**Rattus norvegicus Ribosomal protein S6 kinase beta-1 (Rps6kb1)**

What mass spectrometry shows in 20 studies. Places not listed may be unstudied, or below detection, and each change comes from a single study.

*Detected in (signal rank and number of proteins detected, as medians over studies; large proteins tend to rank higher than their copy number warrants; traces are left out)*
frontal cortex  #2700 of 5800 (2 studies, 2000 to 3400)
primitive heart tube  #3000 of 7100 (1 study)
spinal cord  #3000 of 6200 (3 studies, 2400 to 4600)
left atrium  #2900 of 5600 (1 study)
right atrium  #3100 of 5700 (1 study)
INS-1E cells  #4100 of 10000 (1 study)
NR8383 cells  #3200 of 6000 (1 study)
right ventricle  #3000 of 5300 (1 study)
submandibular gland  #2900 of 4700 (1 study)
cerebellum molecular layer  #3100 of 5100 (1 study)
heart primordium  #3700 of 7200 (1 study)
cortical neurons  #3000 of 4700 (1 study)
cardiomyocytes  #3300 of 5500 (1 study)
cerebellar white matter  #3200 of 4900 (1 study)
bone marrow mesenchymal stromal cells  #3900 of 7300 (1 study)
hippocampus  #3900 of 6800 (4 studies, 2700 to 6200)
left ventricle  #3500 of 5400 (1 study)

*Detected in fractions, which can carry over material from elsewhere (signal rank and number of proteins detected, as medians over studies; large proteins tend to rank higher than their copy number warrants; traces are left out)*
INS-1E cells, cytoplasm  #2000 of 6800 (1 study)

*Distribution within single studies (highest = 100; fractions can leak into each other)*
fractions of INS-1E cells: cytoplasm 100, whole 32, membranes 4, nucleus 3

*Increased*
membrane-enriched fraction of rat L6 myoblast cell line differentiated into myotubes | 3 days of differentiation vs undifferentiated myoblasts | 1.5× (n=3)
membrane-enriched fraction of rat L6 myoblast cell line differentiated into myotubes | 7-day myotubes vs undifferentiated myoblasts | 1.7× (n=3)

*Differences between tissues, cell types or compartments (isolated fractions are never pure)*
Rattus norvegicus INS-1E cells | cytoplasm vs total lysate | 2.1× higher (n=3)
Rattus norvegicus INS-1E cells | membrane fraction vs total lysate | 9.8× lower (n=3)
Rattus norvegicus INS-1E cells | nucleus vs total lysate | 13× lower (n=3)

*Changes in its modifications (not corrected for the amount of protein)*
S441 and/or T444 phosphorylation (P67999): differentiated rat L6 myotubes | aripiprazole vs untreated | 4.4× lower (n=4)
S447 phosphorylation (P67999): differentiated rat L6 myotubes | DNP vs untreated | 4.7× lower (n=4)
S447 phosphorylation (P67999): differentiated rat L6 myotubes | aripiprazole vs untreated | 4.9× lower (n=4)